== Os02g0818000 Os02g0818000 protein, Oryza sativa [A0A0P0VRK8] ==

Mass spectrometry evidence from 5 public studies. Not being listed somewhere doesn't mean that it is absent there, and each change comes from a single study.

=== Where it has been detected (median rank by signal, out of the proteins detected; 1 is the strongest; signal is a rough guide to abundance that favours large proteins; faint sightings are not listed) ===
  leaf | rank 780 of 7500 (3 studies, 480 to 3000)
  seedling | rank 1600 of 4200 (1 study)
  shoot (Oryza sativa with Rhizoctonia solani) | rank 2000 of 4300 (1 study)
  shoot | rank 2400 of 4300 (1 study)